Title: Proteome of Hepa1-6 hepatoma tumors grown in syngeneic mice (1 to 430 of 10327)

Hepa1-6 is a hepatoma line derived from the C57L mouse and routinely grown in C57BL/6 mice. Implanted into immunocompetent hosts, it forms tumors that mix hepatoma cells with host stroma, vessels and immune cells. Whole tumors were lysed and profiled by data-independent acquisition mass spectrometry, within a panel of syngeneic models studied for checkpoint-inhibitor response.

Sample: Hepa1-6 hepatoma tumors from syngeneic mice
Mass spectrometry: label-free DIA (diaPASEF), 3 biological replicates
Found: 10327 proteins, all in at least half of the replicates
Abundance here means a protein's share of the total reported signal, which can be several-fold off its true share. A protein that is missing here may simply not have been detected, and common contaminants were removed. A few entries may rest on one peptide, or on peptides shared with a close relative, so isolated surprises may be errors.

Acta2 (Actin, aortic smooth muscle)  1.8%
Alb (Albumin)  1.5%
H4c1 (Histone H4)  1.4%
Krt19 (Keratin, type I cytoskeletal 19)  1.3%
Hist1h2af (Histone H2A type 1-F)  0.69%
Actb (Actin, cytoplasmic 1)  0.64%
Rps27a (Ubiquitin-ribosomal protein eS31 fusion protein)  0.61%
Hbb-b1 (Hemoglobin subunit beta-1)  0.6%
Gapdh (Glyceraldehyde-3-phosphate dehydrogenase)  0.55%
Tubb4b (Tubulin beta-4B chain)  0.51%
Mdh2 (Malate dehydrogenase, mitochondrial)  0.5%
H3c2 (Histone H3.2)  0.48%
Hba (Hemoglobin subunit alpha)  0.48%
Fn1 (Fibronectin)  0.47%
Anxa5 (Annexin A5)  0.47%
Anxa2 (Annexin A2)  0.45%
Atp5f1b (ATP synthase F(1) complex catalytic subunit beta, mitochondrial)  0.43%
Hsp90ab1 (Heat shock protein HSP 90-beta)  0.4%
Aldoa (Fructose-bisphosphate aldolase A)  0.39%
Ywhaz (14-3-3 protein zeta/delta)  0.39%
Tuba1b (Tubulin alpha-1B chain)  0.38%
Hspa8 (Heat shock cognate 71 kDa protein)  0.38%
Pdia3 (Protein disulfide-isomerase A3)  0.36%
Ldha (L-lactate dehydrogenase A chain)  0.35%
Ppia (Peptidyl-prolyl cis-trans isomerase A)  0.34%
Mif (Macrophage migration inhibitory factor)  0.31%
Hsp90b1 (Endoplasmin)  0.31%
Cfl1 (Cofilin-1)  0.3%
Vdac2 (Non-selective voltage-gated ion channel VDAC2)  0.3%
Tpm3 (Tropomyosin alpha-3 chain)  0.3%
Tagln2 (Transgelin-2)  0.29%
Krt8 (Keratin, type II cytoskeletal 8)  0.29%
Anxa4 (Annexin A4)  0.28%
Atp5f1a (ATP synthase F(1) complex subunit alpha, mitochondrial)  0.28%
Lgals1 (Galectin-1)  0.28%
Eef1a1 (Elongation factor 1-alpha 1)  0.27%
Tubb2a (Tubulin beta-2A chain)  0.27%
Pkm (Pyruvate kinase PKM)  0.27%
Pgk1 (Phosphoglycerate kinase 1)  0.27%
Hnrnpk (Heterogeneous nuclear ribonucleoprotein K)  0.26%
Txn (Thioredoxin)  0.26%
Rdx (Radixin)  0.26%
Nme2 (Nucleoside diphosphate kinase B)  0.26%
Rack1 (Small ribosomal subunit protein RACK1)  0.26%
Gsto1 (Glutathione S-transferase omega-1)  0.25%
Hspa1b (Heat shock 70 kDa protein 1B)  0.25%
Ran (GTP-binding nuclear protein Ran)  0.24%
S100a6 (Protein S100-A6)  0.24%
Actn1 (Alpha-actinin-1)  0.24%
Rps3 (Small ribosomal subunit protein uS3)  0.24%
S100a10 (Protein S100-A10)  0.24%
Vim (Vimentin)  0.23%
Ywhab (14-3-3 protein beta/alpha)  0.23%
Slc25a3 (Solute carrier family 25 member 3)  0.23%
Arhgdia (Rho GDP-dissociation inhibitor 1)  0.23%
Tf (Serotransferrin)  0.22%
Rpl4 (Large ribosomal subunit protein uL4)  0.22%
Prdx6 (Peroxiredoxin-6)  0.22%
Tbr1 (T-box brain protein 1)  0.22%
Rps9 (Small ribosomal subunit protein uS4)  0.22%
Phb1 (Prohibitin 1)  0.21%
Lmna (Prelamin-A/C)  0.21%
Aldh2 (Aldehyde dehydrogenase, mitochondrial)  0.21%
Rps25 (Small ribosomal subunit protein eS25)  0.21%
Hspa2 (Heat shock-related 70 kDa protein 2)  0.21%
Rps16 (Small ribosomal subunit protein uS9)  0.21%
Hspe1 (10 kDa heat shock protein, mitochondrial)  0.2%
Myl6 (Myosin light polypeptide 6)  0.2%
Vdac1 (Non-selective voltage-gated ion channel VDAC1)  0.2%
Eef2 (Elongation factor 2)  0.2%
Rps18 (Small ribosomal subunit protein uS13)  0.19%
Phb2 (Prohibitin-2)  0.19%
Pfn1 (Profilin-1)  0.19%
Cs (Citrate synthase, mitochondrial)  0.19%
H2bc7 (Histone H2B type 1-F/J/L)  0.19%
Hnrnpu (Heterogeneous nuclear ribonucleoprotein U)  0.18%
Calr (Calreticulin)  0.18%
Anxa3 (Annexin A3)  0.18%
Tpi1 (Triosephosphate isomerase)  0.18%
Hnrnpa2b1 (Heterogeneous nuclear ribonucleoproteins A2/B1)  0.18%
Vcp (Transitional endoplasmic reticulum ATPase)  0.18%
Slc25a5 (ADP/ATP translocase 2)  0.18%
Ncl (Nucleolin)  0.18%
Rpsa (Small ribosomal subunit protein uS2)  0.17%
Hnrnpa3 (Heterogeneous nuclear ribonucleoprotein A3)  0.17%
Hspd1 (60 kDa heat shock protein, mitochondrial)  0.17%
Flnb (Filamin-B)  0.17%
Capg (Macrophage-capping protein)  0.17%
Got2 (Aspartate aminotransferase, mitochondrial)  0.17%
Rpl11 (Large ribosomal subunit protein uL5)  0.17%
Pcbp1 (Poly(rC)-binding protein 1)  0.17%
Hspa5 (Endoplasmic reticulum chaperone BiP)  0.17%
Dstn (Destrin)  0.16%
Serpina1b (Alpha-1-antitrypsin 1-2)  0.16%
Ywhae (14-3-3 protein epsilon)  0.16%
P4hb (Protein disulfide-isomerase)  0.16%
Rplp0 (Large ribosomal subunit protein uL10)  0.16%
Pebp1 (Phosphatidylethanolamine-binding protein 1)  0.16%
Rps5 (Small ribosomal subunit protein uS7)  0.16%
Ddx17 (Probable ATP-dependent RNA helicase DDX17)  0.16%
Kif5b (Kinesin-1 heavy chain)  0.16%
Pabpc1 (Polyadenylate-binding protein 1)  0.16%
Myh9 (Myosin-9)  0.15%
Prdx1 (Peroxiredoxin-1)  0.15%
Myh10 (Myosin-10)  0.15%
Rpl30 (Large ribosomal subunit protein eL30)  0.15%
Thbs1 (Thrombospondin-1)  0.14%
Rps4x (Small ribosomal subunit protein eS4)  0.14%
Ptbp1 (Polypyrimidine tract-binding protein 1)  0.14%
Rps6 (Small ribosomal subunit protein eS6)  0.14%
Hspa9 (Stress-70 protein, mitochondrial)  0.14%
Tpm4 (Tropomyosin alpha-4 chain)  0.14%
Mdh1 (Malate dehydrogenase, cytoplasmic)  0.14%
Hnrnpab (Heterogeneous nuclear ribonucleoprotein A/B)  0.14%
Pgam1 (Phosphoglycerate mutase 1)  0.14%
Rps14 (Small ribosomal subunit protein uS11)  0.14%
Actr3 (Actin-related protein 3)  0.14%
Sod1 (Superoxide dismutase [Cu-Zn])  0.14%
Eif4a1 (Eukaryotic initiation factor 4A-I)  0.14%
Anxa1 (Annexin A1)  0.14%
Rps8 (Small ribosomal subunit protein eS8)  0.14%
Hnrnph1 (Heterogeneous nuclear ribonucleoprotein H)  0.14%
Lcp1 (Plastin-2)  0.13%
Rpl27a (Large ribosomal subunit protein uL15)  0.13%
Lrrc59 (Leucine-rich repeat-containing protein 59)  0.13%
Pdia6 (Protein disulfide-isomerase A6)  0.13%
Pa2g4 (Proliferation-associated protein 2G4)  0.13%
Idh1 (Isocitrate dehydrogenase [NADP] cytoplasmic)  0.13%
Rps12 (Small ribosomal subunit protein eS12)  0.13%
Srsf1 (Serine/arginine-rich splicing factor 1)  0.13%
Ywhag (14-3-3 protein gamma)  0.13%
Apoa1 (Apolipoprotein A-I)  0.13%
Ca2 (Carbonic anhydrase 2)  0.13%
Flna (Filamin-A)  0.13%
Eno1 (Alpha-enolase)  0.13%
Pmel (Melanocyte protein PMEL)  0.13%
Ywhaq (14-3-3 protein theta)  0.13%
Cltc (Clathrin heavy chain 1)  0.13%
Eef1g (Elongation factor 1-gamma)  0.13%
Rpl18 (Large ribosomal subunit protein eL18)  0.12%
Rps3a (Small ribosomal subunit protein eS1)  0.12%
Cct3 (T-complex protein 1 subunit gamma)  0.12%
Arf1 (ADP-ribosylation factor 1)  0.12%
Phgdh (D-3-phosphoglycerate dehydrogenase)  0.12%
Pcbp2 (Poly(rC)-binding protein 2)  0.12%
Rps19 (Small ribosomal subunit protein eS19)  0.12%
Ppib (Peptidyl-prolyl cis-trans isomerase B)  0.12%
Stip1 (Stress-induced-phosphoprotein 1)  0.12%
Ywhah (14-3-3 protein eta)  0.12%
Rpl31 (Large ribosomal subunit protein eL31)  0.12%
Set (Protein SET)  0.12%
Iqgap1 (Ras GTPase-activating-like protein IQGAP1)  0.12%
Arpc4 (Actin-related protein 2/3 complex subunit 4)  0.12%
Cox4i1 (Cytochrome c oxidase subunit 4 isoform 1, mitochondrial)  0.12%
Hsp90aa1 (Heat shock protein HSP 90-alpha)  0.12%
Idh2 (Isocitrate dehydrogenase [NADP], mitochondrial)  0.12%
Gnb1 (Guanine nucleotide-binding protein G(I)/G(S)/G(T) subunit beta-1)  0.11%
Myh11 (Myosin-11)  0.11%
Tkt (Transketolase)  0.11%
Rpl7 (Large ribosomal subunit protein uL30)  0.11%
Rpl6 (Large ribosomal subunit protein eL6)  0.11%
Fus (RNA-binding protein FUS)  0.11%
Fbl (rRNA 2'-O-methyltransferase fibrillarin)  0.11%
Ftl1 (Ferritin light chain 1)  0.11%
Rpl10 (Large ribosomal subunit protein uL16)  0.11%
Nme1 (Nucleoside diphosphate kinase A)  0.1%
Gpi (Glucose-6-phosphate isomerase)  0.1%
Rab7a (Ras-related protein Rab-7a)  0.1%
Ahcy (Adenosylhomocysteinase)  0.1%
Tnfrsf11b (Tumor necrosis factor receptor superfamily member 11B)  0.1%
Hnrnpm (Heterogeneous nuclear ribonucleoprotein M)  0.1%
Rpl8 (Large ribosomal subunit protein uL2)  0.1%
Tuba3a (Tubulin alpha-3 chain)  0.1%
Rps13 (Small ribosomal subunit protein uS15)  0.1%
Clic1 (Chloride intracellular channel protein 1)  0.1%
H1-3 (Histone H1.3)  0.1%
Oat (Ornithine aminotransferase, mitochondrial)  0.1%
Rpl23a (Large ribosomal subunit protein uL23)  0.1%
Hnrnpl (Heterogeneous nuclear ribonucleoprotein L)  0.1%
Ddx39b (Spliceosome RNA helicase Ddx39b)  0.1%
Rps10 (Small ribosomal subunit protein eS10)  0.1%
Atp5f1d (ATP synthase F(1) complex subunit delta, mitochondrial)  0.097%
Myl12b (Myosin regulatory light chain 12B)  0.096%
Cct8 (T-complex protein 1 subunit theta)  0.096%
Actn4 (Alpha-actinin-4)  0.096%
Acadl (Long-chain specific acyl-CoA dehydrogenase, mitochondrial)  0.095%
Rpl14 (Large ribosomal subunit protein eL14)  0.095%
Rpl19 (Large ribosomal subunit protein eL19)  0.095%
Rpl28 (Large ribosomal subunit protein eL28)  0.094%
Tcp1 (T-complex protein 1 subunit alpha)  0.094%
Psma7 (Proteasome subunit alpha type-7)  0.092%
Ddost (Dolichyl-diphosphooligosaccharide--protein glycosyltransferase 48 kDa subunit)  0.092%
Rpl18a (Large ribosomal subunit protein eL20)  0.092%
Fkbp1a (Peptidyl-prolyl cis-trans isomerase FKBP1A)  0.091%
Prdx2 (Peroxiredoxin-2)  0.091%
Krt18 (Keratin, type I cytoskeletal 18)  0.091%
Psme1 (Proteasome activator complex subunit 1)  0.091%
Msn (Moesin)  0.09%
Rpl13a (Large ribosomal subunit protein uL13)  0.09%
Rtn4 (Reticulon-4)  0.089%
Myl6b (Myosin light chain 6B)  0.089%
Rps21 (Small ribosomal subunit protein eS21)  0.089%
Hm13 (Signal peptide peptidase)  0.088%
Hint1 (Adenosine 5'-monophosphoramidase HINT1)  0.087%
Serpinc1 (Antithrombin-III)  0.087%
Rpl12 (Large ribosomal subunit protein uL11)  0.086%
Prdx5 (Peroxiredoxin-5, mitochondrial)  0.085%
Eftud2 (116 kDa U5 small nuclear ribonucleoprotein component)  0.085%
Snrpg (Small nuclear ribonucleoprotein G)  0.085%
Ugp2 (UTP--glucose-1-phosphate uridylyltransferase)  0.084%
Gdi2 (Rab GDP dissociation inhibitor beta)  0.084%
Macroh2a1 (Core histone macro-H2A.1)  0.084%
Actr2 (Actin-related protein 2)  0.083%
Ube2n (Ubiquitin-conjugating enzyme E2 N)  0.083%
Tufm (Elongation factor Tu, mitochondrial)  0.082%
Mtco2 (Cytochrome c oxidase subunit 2)  0.082%
Ddx5 (Probable ATP-dependent RNA helicase DDX5)  0.082%
Ganab (Neutral alpha-glucosidase AB)  0.081%
Cct7 (T-complex protein 1 subunit eta)  0.081%
Cep112 (Centrosomal protein of 112 kDa)  0.081%
Esd (S-formylglutathione hydrolase)  0.081%
Wdr1 (WD repeat-containing protein 1)  0.081%
Eef1b (Elongation factor 1-beta)  0.081%
Gnai2 (Guanine nucleotide-binding protein G(i) subunit alpha-2)  0.08%
Gsn (Gelsolin)  0.08%
Ewsr1 (RNA-binding protein EWS)  0.08%
Rps7 (Small ribosomal subunit protein eS7)  0.08%
Krt7 (Keratin, type II cytoskeletal 7)  0.079%
Rps23 (Small ribosomal subunit protein uS12)  0.079%
Rpl23 (Large ribosomal subunit protein uL14)  0.079%
Anxa6 (Annexin A6)  0.079%
Atp5pd (ATP synthase peripheral stalk subunit d, mitochondrial)  0.079%
Canx (Calnexin)  0.078%
Rpl15 (Large ribosomal subunit protein eL15)  0.078%
Rplp2 (Large ribosomal subunit protein P2)  0.078%
Lmnb1 (Lamin-B1)  0.078%
Rps2 (Small ribosomal subunit protein uS5)  0.077%
Cycs (Cytochrome c, somatic)  0.076%
Srsf3 (Serine/arginine-rich splicing factor 3)  0.076%
Hnrnpc (Heterogeneous nuclear ribonucleoproteins C1/C2)  0.076%
Rpl22 (Large ribosomal subunit protein eL22)  0.076%
Rps27 (Small ribosomal subunit protein eS27)  0.075%
Rac1 (Ras-related C3 botulinum toxin substrate 1)  0.075%
Anp32a (Acidic leucine-rich nuclear phosphoprotein 32 family member A)  0.075%
Sptan1 (Spectrin alpha chain, non-erythrocytic 1)  0.074%
Rpl5 (Large ribosomal subunit protein uL18)  0.074%
Asah1 (Acid ceramidase)  0.074%
Ptges3 (Prostaglandin E synthase 3)  0.074%
Rap1a (Ras-related protein Rap-1A)  0.074%
Rhoc (Rho-related GTP-binding protein RhoC)  0.073%
Fth1 (Ferritin heavy chain)  0.073%
Rps15a (Small ribosomal subunit protein uS8)  0.073%
Uqcrc1 (Cytochrome b-c1 complex subunit 1, mitochondrial)  0.073%
Rpn1 (Dolichyl-diphosphooligosaccharide--protein glycosyltransferase subunit 1)  0.073%
Snu13 (NHP2-like protein 1)  0.073%
Trim28 (Transcription intermediary factor 1-beta)  0.072%
Lasp1 (LIM and SH3 domain protein 1)  0.072%
Vdac3 (Non-selective voltage-gated ion channel VDAC3)  0.072%
Ezr (Ezrin)  0.072%
Ctsd (Cathepsin D)  0.072%
Ppp1cc (Serine/threonine-protein phosphatase PP1-gamma catalytic subunit)  0.072%
Atp5f1c (ATP synthase F(1) complex subunit gamma, mitochondrial)  0.072%
Rpl17 (Large ribosomal subunit protein uL22)  0.072%
Alad (Delta-aminolevulinic acid dehydratase)  0.071%
Rpl7a (Large ribosomal subunit protein eL8)  0.071%
Pdha1 (Pyruvate dehydrogenase E1 component subunit alpha, somatic form, mitochondrial)  0.071%
Eif5a (Eukaryotic translation initiation factor 5A-1)  0.071%
Mybbp1a (Myb-binding protein 1A)  0.07%
Wars1 (Tryptophan--tRNA ligase, cytoplasmic)  0.07%
Naca (Nascent polypeptide-associated complex subunit alpha, muscle-specific form)  0.07%
Eef1d (Elongation factor 1-delta)  0.07%
Vat1 (Synaptic vesicle membrane protein VAT-1 homolog)  0.069%
Clu (Clusterin)  0.069%
Rpl13 (Large ribosomal subunit protein eL13)  0.069%
Anp32b (Acidic leucine-rich nuclear phosphoprotein 32 family member B)  0.069%
Cct4 (T-complex protein 1 subunit delta)  0.068%
Cox5a (Cytochrome c oxidase subunit 5A, mitochondrial)  0.068%
Rnh1 (Ribonuclease inhibitor)  0.068%
Nono (Non-POU domain-containing octamer-binding protein)  0.068%
Plec (Plectin)  0.068%
Idh3a (Isocitrate dehydrogenase [NAD] subunit alpha, mitochondrial)  0.068%
Hnrnpa1 (Heterogeneous nuclear ribonucleoprotein A1)  0.067%
Prdx3 (Thioredoxin-dependent peroxide reductase, mitochondrial)  0.067%
Cct6a (T-complex protein 1 subunit zeta)  0.067%
Postn (Periostin)  0.066%
Npm1 (Nucleophosmin)  0.066%
Pdia4 (Protein disulfide-isomerase A4)  0.066%
Uba1 (Ubiquitin-like modifier-activating enzyme 1)  0.066%
Rab11fip1 (Rab11 family-interacting protein 1)  0.066%
Psmd8 (26S proteasome non-ATPase regulatory subunit 8)  0.066%
Arpc2 (Actin-related protein 2/3 complex subunit 2)  0.065%
Gstp1 (Glutathione S-transferase P 1)  0.065%
Rps20 (Small ribosomal subunit protein uS10)  0.065%
Capza2 (F-actin-capping protein subunit alpha-2)  0.065%
Gpx1 (Glutathione peroxidase 1)  0.065%
Rab1a (Ras-related protein Rab-1A)  0.064%
Snrpb (Small nuclear ribonucleoprotein-associated protein B)  0.064%
Rpn2 (Dolichyl-diphosphooligosaccharide--protein glycosyltransferase subunit 2)  0.063%
Atp5po (ATP synthase peripheral stalk subunit OSCP, mitochondrial)  0.063%
Glud1 (Glutamate dehydrogenase 1, mitochondrial)  0.063%
Fkbp4 (Peptidyl-prolyl cis-trans isomerase FKBP4)  0.063%
Khsrp (Far upstream element-binding protein 2)  0.063%
Pzp (Pregnancy zone protein)  0.063%
Dars1 (Aspartate--tRNA ligase, cytoplasmic)  0.063%
Elavl1 (ELAV-like protein 1)  0.062%
Tubb5 (Tubulin beta-5 chain)  0.062%
Atic (Bifunctional purine biosynthesis protein ATIC)  0.062%
Tardbp (TAR DNA-binding protein 43)  0.062%
Serpinb6 (Serpin B6)  0.062%
Rab2a (Ras-related protein Rab-2A)  0.062%
Rab11b (Ras-related protein Rab-11B)  0.061%
Psma6 (Proteasome subunit alpha type-6)  0.061%
Rps26 (Small ribosomal subunit protein eS26)  0.061%
Serpinh1 (Serpin H1)  0.061%
C1qbp (Complement component 1 Q subcomponent-binding protein, mitochondrial)  0.061%
Blvrb (Flavin reductase (NADPH))  0.061%
Atp2a1 (Sarcoplasmic/endoplasmic reticulum calcium ATPase 1)  0.06%
Lmnb2 (Lamin-B2)  0.06%
Hspa4 (Heat shock 70 kDa protein 4)  0.06%
Ube2v1 (Ubiquitin-conjugating enzyme E2 variant 1)  0.06%
Col12a1 (Collagen alpha-1(XII) chain)  0.06%
Srsf7 (Serine/arginine-rich splicing factor 7)  0.06%
Nemf (Ribosome quality control complex subunit NEMF)  0.06%
Pgd (6-phosphogluconate dehydrogenase, decarboxylating)  0.06%
Myadm (Myeloid-associated differentiation marker)  0.059%
Nans (N-acetylneuraminate-9-phosphate synthase)  0.059%
Sdha (Succinate dehydrogenase [ubiquinone] flavoprotein subunit, mitochondrial)  0.059%
Col4a3 (Collagen alpha-3(IV) chain)  0.058%
Atp5mg (ATP synthase F(0) complex subunit g, mitochondrial)  0.058%
Hpx (Hemopexin)  0.058%
Cox7a2 (Cytochrome c oxidase subunit 7A2, mitochondrial)  0.057%
Rpl3 (Large ribosomal subunit protein uL3)  0.057%
Snrpd3 (Small nuclear ribonucleoprotein Sm D3)  0.057%
Rab5c (Ras-related protein Rab-5C)  0.056%
Cap1 (Adenylyl cyclase-associated protein 1)  0.056%
Arpc1b (Actin-related protein 2/3 complex subunit 1B)  0.056%
Atp5me (ATP synthase F(0) complex subunit e, mitochondrial)  0.055%
Pdha2 (Pyruvate dehydrogenase E1 component subunit alpha, testis-specific form, mitochondrial)  0.055%
Atp5pb (ATP synthase peripheral stalk subunit b, mitochondrial)  0.055%
Slc25a24 (Mitochondrial adenyl nucleotide antiporter SLC25A24)  0.054%
Dlat (Dihydrolipoyllysine-residue acetyltransferase component of pyruvate dehydrogenase complex, mitochondrial)  0.054%
Rpl36 (Large ribosomal subunit protein eL36)  0.054%
Got1 (Aspartate aminotransferase, cytoplasmic)  0.054%
Snrpd2 (Small nuclear ribonucleoprotein Sm D2)  0.054%
Kpnb1 (Importin subunit beta-1)  0.054%
Ssr4 (Translocon-associated protein subunit delta)  0.054%
Rbbp4 (Histone-binding protein RBBP4)  0.053%
Calm1/Calm2/Calm3 (Calmodulin-1)  0.053%
Uqcrc2 (Cytochrome b-c1 complex subunit 2, mitochondrial)  0.053%
Vapb (Vesicle-associated membrane protein-associated protein B)  0.053%
Sdhb (Succinate dehydrogenase [ubiquinone] iron-sulfur subunit, mitochondrial)  0.053%
Akr1b1 (Aldo-keto reductase family 1 member B1)  0.053%
Pls3 (Plastin-3)  0.053%
Ddx3x (ATP-dependent RNA helicase DDX3X)  0.053%
Nap1l1 (Nucleosome assembly protein 1-like 1)  0.053%
Cct2 (T-complex protein 1 subunit beta)  0.052%
Cyc1 (Cytochrome c1, heme protein, mitochondrial)  0.052%
Txndc5 (Thioredoxin domain-containing protein 5)  0.052%
Etfb (Electron transfer flavoprotein subunit beta)  0.052%
Akr1a1 (Aldo-keto reductase family 1 member A1)  0.052%
Rpl10a (Large ribosomal subunit protein uL1)  0.052%
Septin7 (Septin-7)  0.052%
Ctsb (Cathepsin B)  0.052%
Tagln3 (Transgelin-3)  0.052%
Pdlim1 (PDZ and LIM domain protein 1)  0.052%
Rpl37a (Large ribosomal subunit protein eL43)  0.051%
Dad1 (Dolichyl-diphosphooligosaccharide--protein glycosyltransferase subunit DAD1)  0.051%
Hnrnpd (Heterogeneous nuclear ribonucleoprotein D0)  0.051%
Rps28 (Small ribosomal subunit protein eS28)  0.051%
Rab6a (Ras-related protein Rab-6A)  0.051%
Rps11 (Small ribosomal subunit protein uS17)  0.051%
Elob (Elongin-B)  0.051%
Eif4h (Eukaryotic translation initiation factor 4H)  0.051%
Prmt1 (Protein arginine N-methyltransferase 1)  0.051%
Eif6 (Eukaryotic translation initiation factor 6)  0.051%
Nap1l4 (Nucleosome assembly protein 1-like 4)  0.05%
Cyb5b (Cytochrome b5 type B)  0.05%
Anxa7 (Annexin A7)  0.05%
Gars1 (Glycine--tRNA ligase)  0.05%
Spata16 (Spermatogenesis-associated protein 16)  0.05%
Colgalt1 (Procollagen galactosyltransferase 1)  0.05%
Tnc (Tenascin)  0.05%
Hk1 (Hexokinase-1)  0.049%
Rpl34 (Large ribosomal subunit protein eL34)  0.049%
Dhx9 (ATP-dependent RNA helicase A)  0.049%
Ppp2cb (Serine/threonine-protein phosphatase 2A catalytic subunit beta isoform)  0.049%
Ruvbl1 (RuvB-like 1)  0.049%
Septin1 (Septin-1)  0.049%
Fga (Fibrinogen alpha chain)  0.049%
Psmc3 (26S proteasome regulatory subunit 6A)  0.049%
Calu (Calumenin)  0.049%
Eif2s3y (Eukaryotic translation initiation factor 2 subunit 3, Y-linked)  0.048%
H1-4 (Histone H1.4)  0.048%
Aprt (Adenine phosphoribosyltransferase)  0.048%
Psmd11 (26S proteasome non-ATPase regulatory subunit 11)  0.048%
Sfxn3 (Sideroflexin-3)  0.048%
Rpl27 (Large ribosomal subunit protein eL27)  0.048%
Tpm2 (Tropomyosin beta chain)  0.048%
Psmb4 (Proteasome subunit beta type-4)  0.048%
Snd1 (Staphylococcal nuclease domain-containing protein 1)  0.048%
Lman2 (Vesicular integral-membrane protein VIP36)  0.048%
Nop56 (Nucleolar protein 56)  0.047%
Sf3b3 (Splicing factor 3B subunit 3)  0.047%
Taldo1 (Transaldolase)  0.047%
Ybx1 (Y-box-binding protein 1)  0.047%
Banf1 (Barrier-to-autointegration factor)  0.047%
Ssb (Lupus La protein homolog)  0.047%
Serpina3k (Serine protease inhibitor A3K)  0.047%
Vars1 (Valine--tRNA ligase)  0.047%
Rpl26 (Large ribosomal subunit protein uL24)  0.047%
Sptbn1 (Spectrin beta chain, non-erythrocytic 1)  0.046%
Atp5mf (ATP synthase F(0) complex subunit f, mitochondrial)  0.046%
Fgb (Fibrinogen beta chain)  0.046%
Dync1h1 (Cytoplasmic dynein 1 heavy chain 1)  0.046%
Psma1 (Proteasome subunit alpha type-1)  0.046%
Atp1a1 (Sodium/potassium-transporting ATPase subunit alpha-1)  0.046%
Mapk3 (Mitogen-activated protein kinase 3)  0.046%
Efhd2 (EF-hand domain-containing protein D2)  0.046%
Gnb2 (Guanine nucleotide-binding protein G(I)/G(S)/G(T) subunit beta-2)  0.046%
Capza1 (F-actin-capping protein subunit alpha-1)  0.046%
Srsf4 (Serine/arginine-rich splicing factor 4)  0.045%
Prph (Peripherin)  0.045%
C3 (Complement C3)  0.045%
Psmc4 (26S proteasome regulatory subunit 6B)  0.045%
Ddx21 (Nucleolar RNA helicase 2)  0.045%
Tmed10 (Transmembrane emp24 domain-containing protein 10)  0.045%
Rrbp1 (Ribosome-binding protein 1)  0.045%
Hmgb1 (High mobility group protein B1)  0.045%
Rpl32 (Large ribosomal subunit protein eL32)  0.045%
Samhd1 (Deoxynucleoside triphosphate triphosphohydrolase SAMHD1)  0.045%

Keratin 19 and keratin 8, simple-epithelial keratins, rank near the top, along with annexins and fibronectin. Albumin is highly ranked; hepatoma cells can secrete it, but it also comes from plasma, which is present in the tissue, as haemoglobin shows. Because actin isoforms share most peptides, the smooth-muscle actin entry may largely reflect total actin.